== DG 43:1 ==

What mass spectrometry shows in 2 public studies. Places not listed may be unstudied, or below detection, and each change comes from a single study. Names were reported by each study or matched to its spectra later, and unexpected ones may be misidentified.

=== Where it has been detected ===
- sciatic nerve (Mus musculus) [2 studies]
- dorsal root ganglion (Mus musculus) [1 study]
- blood plasma (Mus musculus) [1 study]

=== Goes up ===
- high-fat diet vs control diet, at 24 weeks [dorsal root ganglia of male C57BL/6 mice]: 1.7× (n=10)